FA 30:0

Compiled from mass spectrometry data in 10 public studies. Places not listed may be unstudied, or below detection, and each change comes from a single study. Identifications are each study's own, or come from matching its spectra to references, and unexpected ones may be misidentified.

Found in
ear skin (Mus musculus) [2 studies]
shoot (Arabidopsis thaliana) [1 study]
fruit (Fragaria x ananassa) [1 study]
whole body (Haemonchus contortus) [1 study]
feces (Homo sapiens) [1 study]
HCT116 spheroids (Homo sapiens) [1 study]
HT-29 spheroids (Homo sapiens) [1 study]
blood (Homo sapiens) [1 study]
leaf (Lactuca sativa) [1 study]
fruit (Malus domestica) [1 study]
adrenal gland (Mus musculus) [1 study]
epididymal adipose tissue (Mus musculus) [1 study]
skeletal muscle (Mus musculus) [1 study]
liver (Mus musculus) [1 study]
leaf (Ocimum basilicum) [1 study]

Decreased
Spade vs wild type at 10 weeks — ear skin of mice at 10 weeks of age — 2.2-fold (n=3)
colorectal adenoma vs healthy controls — human feces — 1.8-fold (n=30)